PHPT1 (14 kDa phosphohistidine phosphatase), Oryctolagus cuniculus

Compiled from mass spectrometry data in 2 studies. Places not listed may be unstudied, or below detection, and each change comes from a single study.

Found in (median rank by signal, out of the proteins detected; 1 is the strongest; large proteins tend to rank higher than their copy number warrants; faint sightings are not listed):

heart left ventricle [rank 920 of 4300 (1 study)]

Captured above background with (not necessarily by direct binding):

anti-DHFR immunoprecipitates from rabbit reticulocyte lysate containing in vitro synthesized DHFR | Oxa1 presequence-DHFR pull-down vs DHFR alone | quantified only in Oxa1-DHFR (n=3)
anti-DHFR immunoprecipitates from rabbit reticulocyte lysate containing in vitro synthesized DHFR | Su9 presequence-DHFR pull-down vs DHFR alone | quantified only in Su9-DHFR (n=3)